Title: Pdlim2 (PDZ and LIM domain protein 2) in Mus musculus

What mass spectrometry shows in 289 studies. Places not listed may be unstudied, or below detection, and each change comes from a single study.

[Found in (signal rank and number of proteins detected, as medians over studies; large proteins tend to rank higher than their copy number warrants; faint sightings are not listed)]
• glomeruli  rank 180 of 9700 (1 study)
• glomerulus  rank 190 of 5100 (4 studies, 98 to 950)
• Renca cells  rank 240 of 920 (1 study)
• podocytes  rank 650 of 5500 (2 studies, 320 to 990)
• full-grown oocytes  rank 500 of 3200 (2 studies, 470 to 540)
• lung  rank 730 of 5400 (20 studies, middle half 580 to 910)
• mast cells  rank 900 of 6600 (1 study)
• TtT/GF cells  rank 490 of 2000 (1 study)
• germinal vesicle oocytes  rank 720 of 3800 (2 studies, 690 to 740)
• splenic red pulp macrophages  rank 960 of 6400 (1 study)
• C2C12 cells  rank 970 of 6100 (2 studies, 610 to 1300)
• paw skin  rank 1000 of 6900 (2 studies, 960 to 1100)
• calvarial osteoblasts  rank 990 of 4800 (1 study)
• kidney glomerulus  rank 1400 of 8800 (1 study)
• C2C12 myotubes  rank 960 of 3700 (4 studies, 620 to 1800)
• alveolar type 2 cells  rank 970 of 3700 (1 study)
• hepatoma cells  rank 1500 of 8600 (1 study)
• oocytes  rank 980 of 3600 (3 studies, 680 to 1800)
• E0771 cells  rank 1400 of 6000 (1 study)
• γδT17 cells  rank 1400 of 6100 (1 study)
• bone marrow neutrophils  rank 1100 of 4000 (3 studies, 720 to 1400)
• intestine  rank 1600 of 7600 (3 studies, 1600 to 3100)
• glomerular endothelial cells  rank 1200 of 4000 (1 study)
• muscle  rank 1200 of 3500 (1 study)
• spleen T cells  rank 1100 of 3300 (1 study)
• naive CD4+ T cells  rank 1200 of 3800 (3 studies, 660 to 1400)
• CD4+ T cells  rank 1600 of 6600 (8 studies, middle half 1300 to 1900)
• LLC cells  rank 1500 of 5500 (1 study)
• small cell lung cancer cells  rank 1500 of 5700 (1 study)
• ML-1 cells  rank 1700 of 7000 (1 study)
• spleen  rank 1700 of 7000 (10 studies, middle half 1400 to 2700)
• peritoneal macrophages  rank 1800 of 6800 (1 study)
• CD8+ T cells  rank 1800 of 6600 (13 studies, middle half 1200 to 2100)
• pericytes  rank 1600 of 5000 (1 study)
• jejunum  rank 1800 of 6700 (2 studies, 1200 to 2500)
• synovial fluid cells  rank 1300 of 3100 (1 study)
• peritoneal exudate cells  rank 1700 of 4700 (1 study)
• marginal zone B cells  rank 1700 of 4900 (1 study)
• splenic marginal zone B cells  rank 1700 of 4900 (1 study)
• naive CD8+ T cells  rank 1700 of 4700 (2 studies, 1500 to 1800)
• lung neutrophils  rank 1600 of 4000 (2 studies, 1500 to 1600)
• thoracic aorta  rank 2300 of 7900 (1 study)
• cytotoxic T cells  rank 2100 of 6600 (5 studies, 1500 to 2400)
• saliva  rank 1400 of 2700 (1 study)
• brain endothelial cells  rank 1800 of 4900 (4 studies, 1600 to 3400)
• cortical astrocytes  rank 2100 of 6500 (1 study)
• astrocytes  rank 2200 of 6800 (2 studies, 1300 to 3200)
• C2C12 myoblasts  rank 1100 of 1700 (1 study)
• lung fibroblasts  rank 2300 of 7100 (1 study)
• B cells  rank 2100 of 6000 (3 studies, 1900 to 3000)
• Hepa 1-6 cells  rank 1800 of 4500 (1 study)
• kidney cortex  rank 1100 of 1700 (1 study)
• T cells  rank 1900 of 5100 (4 studies, 960 to 2400)
• blood myeloid cells  rank 2100 of 6000 (1 study)
• splenic CD4+ T cells  rank 1100 of 1700 (1 study)
• type II pneumocytes  rank 1100 of 1600 (1 study)
• BMA3.1A7 cells  rank 2100 of 5500 (1 study)
• Hoxb8-derived neutrophils  rank 1800 of 3900 (1 study)
• colon epithelium (Mus musculus with Citrobacter rodentium)  rank 2300 of 6300 (1 study)
• colon epithelial cells  rank 2400 of 7300 (2 studies, 1400 to 3500)
• fibroblasts  rank 2300 of 6400 (2 studies, 1600 to 3000)
• spinal cord neural stem cells  rank 2100 of 5400 (1 study)
• AML12 cells  rank 2200 of 5800 (2 studies, 1800 to 2500)
• spleen B cells  rank 2200 of 5900 (2 studies, 1900 to 2500)
• GT1-7 cells  rank 1800 of 3700 (1 study)
• cecal submucosal edema  rank 1300 of 2100 (1 study)
• mammary tumor cells  rank 1500 of 2700 (1 study)
• lung tumor  rank 2100 of 5000 (2 studies, 1300 to 2800)
• activated T cells  rank 1400 of 2300 (1 study)
• Pfa1 cells  rank 1900 of 4100 (1 study)
• lymph node T cells  rank 2500 of 7000 (1 study)
• peritoneal mast cells  rank 2100 of 4700 (1 study)
• lymph node fibroblastic reticular cells  rank 1600 of 2800 (1 study)
• thymus  rank 2700 of 7800 (3 studies, 1900 to 4100)
• activated B cells  rank 2700 of 7800 (2 studies, 2200 to 3300)
• mini-oocytes  rank 2400 of 6000 (1 study)
• aorta  rank 2100 of 4400 (3 studies, 1900 to 2300)
• Th17 cells  rank 2100 of 4600 (2 studies, 2000 to 2300)
• kidney medullary cells  rank 2100 of 4200 (1 study)
• skin  rank 1600 of 2600 (4 studies, 780 to 2000)
• macrophages  rank 2400 of 5500 (2 studies, 1200 to 3600)
• kidney  rank 2400 of 5800 (20 studies, middle half 2000 to 3000)
• intestinal epithelial cells  rank 2800 of 7300 (1 study)
• nucleus pulposus  rank 2100 of 4300 (1 study)
• activated splenocytes  rank 2300 of 5000 (1 study)
• immortalized bone marrow-derived macrophages  rank 2300 of 5100 (3 studies, 2200 to 3400)
• activated CD4+ T cells  rank 2300 of 4600 (2 studies, 2100 to 2400)
• Hoxb8-derived macrophages  rank 2400 of 5100 (2 studies, 2000 to 2800)
• embryonic fibroblasts  rank 2700 of 6400 (20 studies, middle half 2100 to 3500)
• skin fibroblasts  rank 2500 of 5400 (1 study)
• 3T3-L1 adipocytes  rank 1800 of 3000 (1 study)
• mesangial cells  rank 2000 of 3500 (1 study)
• natural killer cells  rank 2300 of 4600 (2 studies, 1600 to 3100)
• forepaw  rank 2100 of 3500 (1 study)
• MutuDC cells  rank 2800 of 6400 (1 study)
• lung adenocarcinoma cells  rank 2600 of 5500 (1 study)
• CLU177 cells  rank 2300 of 4100 (1 study)
• forearm bone  rank 2800 of 6400 (1 study)
• intestinal crypts  rank 2300 of 4100 (1 study)
• stomach  rank 3100 of 7700 (3 studies, 3100 to 4400)
• cecum  rank 2300 of 4200 (1 study)
• NIH-3T3 cells  rank 2600 of 5300 (6 studies, 1200 to 4400)
• bone marrow-derived macrophages  rank 2900 of 6300 (6 studies, 1600 to 4400)
• pelvis  rank 2900 of 6100 (1 study)
• T-cell blasts  rank 2400 of 4100 (1 study)
• Th2 cells  rank 3200 of 7200 (2 studies, 2800 to 3500)
• mIMCD3 cells  rank 2800 of 5400 (1 study)
• cultured microglia  rank 3200 of 7000 (1 study)
• femur  rank 3000 of 6200 (1 study)
• microglia  rank 3400 of 8000 (2 studies, 2900 to 3900)
• RAW264.7 cells  rank 2800 of 5300 (3 studies, 2200 to 3500)
• induced regulatory T cells  rank 2400 of 3800 (1 study)
• colon  rank 3300 of 7500 (3 studies, 1100 to 5400)
• dentate gyrus  rank 2700 of 4700 (1 study)
• gonadal white adipocytes  rank 3400 of 7600 (1 study)
• back skin  rank 2400 of 3600 (1 study)
• J774A.1 cells  rank 3100 of 5900 (1 study)
• ileum  rank 3200 of 6100 (1 study)
• kidney tubules  rank 3200 of 6100 (2 studies, 2900 to 3600)
• cortico-hippocampal neurons  rank 2600 of 3800 (1 study)
• small intestine  rank 3300 of 6000 (2 studies, 2900 to 3600)
• gonadal adipose tissue  rank 3400 of 6400 (1 study)
• B16-F10 cells  rank 3700 of 7400 (1 study)
• sciatic nerve  rank 3700 of 6700 (4 studies, 1700 to 4800)
• BV-2 cells  rank 3800 of 7100 (2 studies, 3300 to 4300)
• large intestine  rank 3900 of 7300 (1 study)
• tenocytes  rank 3700 of 6200 (1 study)
• ovary  rank 4000 of 6900 (2 studies, 3300 to 4800)
• forebrain  rank 4300 of 7600 (1 study)
• proximal colon  rank 3900 of 5900 (1 study)
• epididymal white adipose tissue  rank 4100 of 6700 (2 studies, 4000 to 4200)
• primary myoblasts  rank 4000 of 6000 (1 study)
• subcutaneous white adipose tissue  rank 4000 of 6100 (3 studies, 3400 to 4200)
• hematopoietic progenitor cells  rank 4300 of 6600 (1 study)
• cortical neurons  rank 4600 of 6900 (1 study)
• blood progenitor cells  rank 5100 of 8300 (1 study)
• liver  rank 5400 of 7900 (3 studies, 4300 to 5400)
• thalamus  rank 5900 of 8800 (1 study)
• striatum  rank 6100 of 8800 (1 study)

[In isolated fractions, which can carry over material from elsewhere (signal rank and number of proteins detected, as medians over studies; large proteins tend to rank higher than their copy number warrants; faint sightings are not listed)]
• RAW264.7 cells, phagosomes  rank 190 of 2800 (1 study)
• lung, nuclear extract  rank 330 of 7400 (1 study)
• kidney, nuclear extract  rank 700 of 7200 (1 study)
• T-cell blasts, T-cell immunological synaptosomes  rank 530 of 3300 (1 study)
• bone marrow-derived dendritic cells, phagosomes  rank 500 of 2300 (1 study)
• astrocytes, culture medium  rank 670 of 3400 (1 study)
• tail tendon, soluble fraction  rank 620 of 2500 (1 study)
• E0771 LM2 cells, plasma membrane  rank 770 of 3300 (1 study)
• bone marrow neutrophils, neutrophil extracellular traps  rank 1100 of 4600 (1 study)
• C2C12 cells, cytoplasm  rank 1500 of 6900 (1 study)
• brain microvessels, microvascular fragments  rank 1900 of 9100 (1 study)
• bone marrow, membranes  rank 2100 of 8900 (1 study)
• bone marrow, cytoplasm  rank 2200 of 7300 (1 study)

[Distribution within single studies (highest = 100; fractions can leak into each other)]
• podocytes 100, glomerular endothelial cells 26, mesangial cells 6
• cultured microglia 100, BV-2 cells 53, microglia 9
• kidney 100, liver 32, brain 24
• lung 100, kidney 58, spleen 25, stomach 17, down to liver 5
• paw skin 100, sciatic nerve 20, dorsal spinal cord 11, dorsal root ganglion 7

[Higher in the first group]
• Lactobacillus reuteri lysate vs untreated, day 8 of differentiation, in 3T3-L1 adipocytes differentiated in culture: 2-fold (n=4)
• trametinib plus nintedanib (7 days) vs untreated, in secreted proteins in concentrated culture supernatant of mouse 9091 pancreatic cancer cells: 1.9-fold (n=3)
• mTOR inhibitor (5 days) vs normal E4.5, in single pre-implantation mouse embryos: 2.4-fold (n=4)
• leukemia with heterozygous mutant IL7R vs control pro/pre-B cells, in sorted CD45-intermediate B220-intermediate IgM-negative pro- and pre-B cell precursors from bone marrow of mice: 2.3-fold (n=3)
• leukemia with homozygous mutant IL7R vs control pro/pre-B cells, in sorted CD45-intermediate B220-intermediate IgM-negative pro- and pre-B cell precursors from bone marrow of mice: 2.7-fold (n=3)
• 4 weeks vs 1 week of age, in brain of C57BL/6J mice: quantified only in 4 weeks (n=9)
• germline Ucp1 knockout vs wild type, in brown adipose tissue of adult mice: 1.8-fold (n=8)
• high-fat diet vs normal chow diet, in interscapular brown adipose tissue of mice: 1.8-fold (n=4)
• DSS colitis day 80 vs healthy, in decellularized extracellular matrix of colon from mice: 2-fold (n=5)
• C. rodentium-attached vs non-attached cells, wild-type infection at 6 dpi, in EpCAM+ colonic epithelial cells sorted from distal colon of C57BL/6 mice: 2.3-fold (n=3)
• C. rodentium-attached vs non-attached cells, CRM12 infection at 6 dpi, in EpCAM+ colonic epithelial cells sorted from distal colon of C57BL/6 mice: 1.6-fold (n=3)
• lysolecithin lesion at 14 dpi vs no injection, in corpus callosum of mice: 1.7-fold (n=5)
• 8 weeks high-fat diet vs 8 weeks regular chow, in epididymal visceral white adipose tissue of mice: 2.4-fold (n=5)
• 50 nM rapamycin (40 h) vs DMSO in Ctu1 knockout cells, in mouse EPP2 pancreatic cancer cells with doxycycline-induced Cas9: 1.9-fold (n=5)
• 50 nM rapamycin (40 h) vs DMSO in Elp3 knockout cells, in mouse EPP2 pancreatic cancer cells with doxycycline-induced Cas9: 1.8-fold (n=5)
• medium from Atg7 knockout adipocytes vs medium from wild type adipocytes, both on high-fat diet, in medium conditioned for 24 h by gonadal white adipose tissue adipocytes from high-fat-diet-fed mice: 2.9-fold (n=4)
• heterozygous Chchd10 mutant knock-in vs wild type, in heart tissue of mice: 1.6-fold (n=4)
• day 4 neutrophils vs day 0 progenitors, control cells, in neutrophils differentiated from mouse Hoxb8 cells for 4 days vs mouse Hoxb8 cell-derived progenitors, before differentiation: 4.5-fold (n=3)
• hepatocyte Tsc1 knockout with RagA GTP vs wild type, in livers of adult female mice after 24 h fasting: 1.7-fold (n=4)
• with gut microbiota vs germ-free, both fed high oleic safflower oil diet, in liver of mice: 2-fold (n=5)
• fast food-mimicking diet vs low-fat diet, both at 22 °C for 24 weeks, in liver of adult male mice: 2.9-fold (n=6)
• high-fat diet vs normal chow diet, in liver of mice: 2.2-fold (n=8)
• 32 °C vs 37 °C, both in 350 mOsm/l medium, in quiescent primary lung fibroblasts from mice, grown to confluence in culture: 1.5-fold (n=2)
• IgE and IL-33 vs untreated, in cultured primary mouse mast cells: 1.8-fold (n=4)
• postnatal day 10 vs day 5, in oocytes isolated from mouse ovaries: 4.9-fold (n=6)
• cerulein-induced acute pancreatitis vs sham, in pancreas of mice: 2.1-fold (n=6)
• 14-week-old vs 4-week-old females, in sciatic nerve of C57BL/6J mice: 1.9-fold (n=3)
• CAG-TFAM overexpression vs control, in skeletal muscle of C57BL/6N mice: 2.5-fold (n=4)
• 4 weeks vs 1 week of age, in spleen of C57BL/6J mice: 2.5-fold (n=10)
• Mov10l1 conditional knockout vs littermate control, in testes of adult mice: 5.6-fold (n=5)

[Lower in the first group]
• LPS + IL-4 stimulation vs naive, in primary B cells from mouse lymph nodes, activated in culture: 1.6-fold (n=3)
• activated vs naive, in primary B cells from mouse lymph nodes: 1.6-fold (n=3)
• TLR9 ligand added vs none, in wild-type B cells stimulated with anti-IgM and anti-CD40, in splenic CD23+ B cells from mice, purified and stimulated in vitro: 1.4-fold (n=4)
• anti-IgM (40 h) vs naive, in B cells purified from lymph nodes of adult C57BL/6 mice: 1.7-fold (n=3)
• anti-IgM + anti-CD40 (40 h) vs naive, in B cells purified from lymph nodes of adult C57BL/6 mice: 2.1-fold (n=3)
• anti-IgM + anti-CD40 + IL-4 (40 h) vs naive, in B cells purified from lymph nodes of adult C57BL/6 mice: 1.5-fold (n=3)
• blastocyst vs full-grown oocyte, in blastocysts from C57BL/6J female x PWK/PhJ male mice, cultured in vitro from 8-cell embryos vs full-grown oocytes of C57BL/6J female mice: quantified only in Full-grown oocyte (n=2)
• CD3/CD28 activation for 24 h vs non-stimulated, empty vector, in primary CD4+ T cells from mice transduced with an empty vector: 1.5-fold (n=4)
• CD3/CD28 activation for 48 h vs non-stimulated, empty vector, in primary CD4+ T cells from mice transduced with an empty vector: 1.7-fold (n=4)
• CD3/CD28 stimulation for 48 h vs not stimulated, Foxk1 knockout, in CD8+ T cells from wild-type mice: 2.4-fold (n=4)
• neonatal vs normal-hearing adult, in cochleae of male BALB/c mice vs cochleae of adult male BALB/c mice: quantified only in Normal adult (n=3)
• wild-type C. rodentium-attached cells (6 dpi) vs uninfected, in EpCAM+ colonic epithelial cells sorted from distal colon of C57BL/6 mice: 1.3-fold (n=3)
• CRM12 C. rodentium-attached cells (6 dpi) vs uninfected, in EpCAM+ colonic epithelial cells sorted from distal colon of C57BL/6 mice: 1.5-fold (n=3)
• CYLD-deficient vs wild-type, day 4 of reprogramming, in mouse embryonic fibroblasts and early iPSC colonies during reprogramming with Yamanaka factors: 4.3-fold (n=3)
• day 3 vs day 0 of reprogramming, wild-type, in mouse embryonic fibroblasts and early iPSC colonies during reprogramming with Yamanaka factors: 2.4-fold (n=3)
• day 3 vs day 0 of reprogramming, CYLD-deficient, in mouse embryonic fibroblasts and early iPSC colonies during reprogramming with Yamanaka factors: 2.3-fold (n=3)
• LB100 vs control shRNA without drug, both after 3 h telomere uncapping at 37 °C, in TRF2ts Trf2-/-;p53-/- mouse embryonic fibroblasts: 1.6-fold (n=3)
• osmotic stress (sucrose 450 mosm/L, 24 h) vs control medium, both mock transfected, in mouse embryonic fibroblast (MEF) cells: quantified only in mock control (n=5)
• Ndufs4 knockout vs non-targeting control, in allograft tumors of mouse melanoma cells grown in C57BL/6 mice: 1.9-fold (n=4)
• 4F mini-oocytes (day 21) vs in vivo fully grown oocytes, in oocyte-like cells (mini-oocytes) induced in culture from mouse embryonic stem cells vs fully grown oocytes collected from ovaries of mice: 12-fold (n=3)
• 8F mini-oocytes (day 21) vs in vivo fully grown oocytes, in oocyte-like cells (mini-oocytes) induced in culture from mouse embryonic stem cells vs fully grown oocytes collected from ovaries of mice: 2.6-fold (n=3)
• 24 h activation with anti-CD3/CD28 vs resting, young mice, in naive CD4+ T cells purified from spleens of mice: 1.6-fold (n=3)
• valinomycin with oleic acid vs valinomycin alone, in mouse NIH-3T3 fibroblasts: quantified only in Valinomycin (n=3)
• 24 h 2D culture of primary hepatocytes vs whole liver, in primary hepatocytes isolated from liver of adult male C57BL/6NTac mice and 2D-cultured vs liver of adult male C57BL/6NTac mice: quantified only in Liver (n=8)
• treated vs untreated, in proximal colon of mice: 1.7-fold (n=8)
• spared nerve injury vs sham surgery, 14 days after, in sciatic nerve of 4-week-old male mice: 1.7-fold (n=6)
• activated (CD11a-positive) vs control (CD11a-negative) CD4+ T cells, in P2rx7 knockout mice, in flow-sorted splenic CD4+ T cells from Plasmodium chabaudi-infected mice at day 6 of infection: 1.6-fold (n=3)

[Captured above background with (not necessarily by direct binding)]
• anti-GR pull-down vs IgG pull-down, in wild-type cells, in anti-GR ChIP pull-downs from mouse embryonic fibroblasts: quantified only in wild-type GR (n=3)
• HDAC1-FLAG pull-down vs control pull-down, in anti-FLAG pull-downs from mouse embryonic fibroblasts: 3.9-fold (n=4)

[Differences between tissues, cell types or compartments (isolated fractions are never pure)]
• MoVes vs large EVs, in extracellular vesicles from mouse 4T1 breast cancer cells: 1.7-fold lower (n=3)
• isolated brain endothelial cells vs full brain tissue, in Mus musculus: 13-fold higher (n=4)
• distal vs proximal colon epithelium, in Mus musculus: quantified only in proximal colon (n=4)
• kidney vs brain, in Mus musculus: 4-fold higher (n=2)
• kidney vs liver, ZT4, in Mus musculus nuclear extract: 39-fold higher (n=3)
• kidney vs liver, ZT7, in Mus musculus nuclear extract: 37-fold higher (n=3)
• kidney vs liver, ZT10, in Mus musculus nuclear extract: 19-fold higher (n=3)
• lung vs liver, ZT7, in Mus musculus nuclear extract: 110-fold higher (n=3)
• lung vs liver, ZT10, in Mus musculus nuclear extract: 190-fold higher (n=3)
• mesangial cells vs endothelial cells, in Mus musculus: 3.2-fold lower (n=5)
• podocytes vs endothelial cells, in Mus musculus: 3.8-fold higher (n=5)
• TIS vs parental cell lysate, in Mus musculus T-cell blasts: 22-fold higher (n=3)
• thymus vs spleen, in Mus musculus: 5.3-fold higher (n=3)

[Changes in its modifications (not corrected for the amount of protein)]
• S124 phosphorylation (Q8R1G6): 32 °C vs 37 °C, both in 350 mOsm/l medium, in quiescent primary lung fibroblasts from mice, grown to confluence in culture: 1.7-fold higher (n=2)
• S129 phosphorylation (Q8R1G6): Ybx1 shRNA knockdown vs non-targeting shRNA, in mouse Ba/F3 pro-B cells expressing JAK2 V617F: 1.6-fold higher (n=4)
• S129 phosphorylation (Q8R1G6): 32 °C vs 37 °C, both in 350 mOsm/l medium, in quiescent primary lung fibroblasts from mice, grown to confluence in culture: 1.4-fold higher (n=2)
• S134 phosphorylation (Q8R1G6): BCNU and auranofin (2 h) vs untreated, both without insulin, in 3T3-L1 adipocytes differentiated in culture from fibroblasts: 2.8-fold lower (n=4)
• S134 phosphorylation (Q8R1G6): insulin stimulation vs no insulin, both untreated, in 3T3-L1 adipocytes differentiated in culture from fibroblasts: 1.9-fold lower (n=4)
• S134 phosphorylation (Q8R1G6): dexamethasone vs untreated, both insulin-stimulated, in mouse 3T3-L1 adipocytes differentiated in culture: 2.4-fold lower (n=4)
• S134 phosphorylation (Q8R1G6): dexamethasone vs untreated, both unstimulated, in mouse 3T3-L1 adipocytes differentiated in culture: 2.5-fold lower (n=4)
• S134 phosphorylation (Q8R1G6): 32 °C vs 37 °C, both in 350 mOsm/l medium, in quiescent primary lung fibroblasts from mice, grown to confluence in culture: 2-fold higher (n=2)
• S137 phosphorylation (Q8R1G6): JAK2 V617F vs wild-type JAK2, both untreated, in mouse Ba/F3 pro-B cells expressing JAK2: quantified only in V617F untreated (n=4)
• S137 phosphorylation (Q8R1G6): 32 °C vs 37 °C, both in 350 mOsm/l medium, in quiescent primary lung fibroblasts from mice, grown to confluence in culture: 1.8-fold higher (n=2)
• S143 phosphorylation (Q8R1G6): 32 °C vs 37 °C, both in 350 mOsm/l medium, in quiescent primary lung fibroblasts from mice, grown to confluence in culture: 1.7-fold higher (n=2)
• S199 phosphorylation (Q8R1G6): insulin stimulation vs no insulin, both untreated, in 3T3-L1 adipocytes differentiated in culture from fibroblasts: 2.1-fold lower (n=4)
• S199 phosphorylation (Q8R1G6): EPO vs untreated, wild-type JAK2, in mouse Ba/F3 pro-B cells expressing JAK2: 2.5-fold higher (n=4)
• S199 phosphorylation (Q8R1G6): ruxolitinib and EPO vs EPO alone, wild-type JAK2, in mouse Ba/F3 pro-B cells expressing JAK2: 1.6-fold lower (n=4)
• S199 phosphorylation (Q8R1G6): 32 °C vs 37 °C, both in 350 mOsm/l medium, in quiescent primary lung fibroblasts from mice, grown to confluence in culture: 1.8-fold higher (n=2)
• S199 phosphorylation (Q8R1G6): full-length Fgfr2 overexpression vs GFP, in mouse NMuMG mammary epithelial cells stably expressing the indicated construct: 2-fold higher (n=4)
• S199 phosphorylation (Q8R1G6): Fgfr2 lacking exon 18 vs full-length Fgfr2, in mouse NMuMG mammary epithelial cells stably expressing the indicated construct: 1.5-fold lower (n=4)
• S204 phosphorylation (Q8R1G6): BCNU and auranofin (2 h) vs untreated, both without insulin, in 3T3-L1 adipocytes differentiated in culture from fibroblasts: 2.6-fold lower (n=4)
• S204 phosphorylation (Q8R1G6): EPO vs untreated, wild-type JAK2, in mouse Ba/F3 pro-B cells expressing JAK2: 2.4-fold higher (n=4)
• S204 phosphorylation (Q8R1G6): ruxolitinib and EPO vs EPO alone, wild-type JAK2, in mouse Ba/F3 pro-B cells expressing JAK2: 1.6-fold lower (n=4)
• S204 phosphorylation (Q8R1G6): BVD-523 vs no inhibitor, Erk1 R84S, day 3, in mouse NIH3T3 cell clones stably expressing human Erk1: 4.4-fold lower (n=3)
• S205 phosphorylation (Q8R1G6): chronic insulin vs untreated, both insulin-stimulated, in mouse 3T3-L1 adipocytes differentiated in culture: 1.7-fold higher (n=4)
• S205 phosphorylation (Q8R1G6): Ybx1 shRNA knockdown vs non-targeting shRNA, in mouse Ba/F3 pro-B cells expressing JAK2 V617F: 10-fold lower (n=4)
• S205 phosphorylation (Q8R1G6): 32 °C vs 37 °C, both in 350 mOsm/l medium, in quiescent primary lung fibroblasts from mice, grown to confluence in culture: 1.9-fold higher (n=2)
• S205 phosphorylation (Q8R1G6): day 3 vs day 1 after plating, Erk1 R84H, in mouse NIH3T3 cell clones stably expressing human Erk1: 5.3-fold lower (n=3)
• S210 phosphorylation (Q8R1G6): day 3 vs day 1 after plating, Erk1 R84S, in mouse NIH3T3 cell clones stably expressing human Erk1: 2.9-fold higher (n=3)
• S210 phosphorylation (Q8R1G6): BVD-523 vs no inhibitor, Erk1 R84S, day 3, in mouse NIH3T3 cell clones stably expressing human Erk1: 6-fold lower (n=3)
• S87 phosphorylation (Q8R1G6): 32 °C vs 37 °C, both in 350 mOsm/l medium, in quiescent primary lung fibroblasts from mice, grown to confluence in culture: 1.9-fold higher (n=2)
• T138 phosphorylation (Q8R1G6): 32 °C vs 37 °C, both in 350 mOsm/l medium, in quiescent primary lung fibroblasts from mice, grown to confluence in culture: 1.8-fold higher (n=2)
• T276 phosphorylation (Q8R1G6): 32 °C vs 37 °C, both in 350 mOsm/l medium, in quiescent primary lung fibroblasts from mice, grown to confluence in culture: 3.1-fold higher (n=2)
• T276 phosphorylation (Q8R1G6): full-length Fgfr2 overexpression vs GFP, in mouse NMuMG mammary epithelial cells stably expressing the indicated construct: 2.1-fold higher (n=4)
• T276 phosphorylation (Q8R1G6): Fgfr2 lacking exon 18 vs full-length Fgfr2, in mouse NMuMG mammary epithelial cells stably expressing the indicated construct: 1.8-fold lower (n=4)
• T276 phosphorylation (Q8R1G6): Fgfr2 lacking exon 18 fused to Bicc1 vs full-length Fgfr2 fused to Bicc1, in mouse NMuMG mammary epithelial cells stably expressing the indicated construct: 1.7-fold lower (n=3)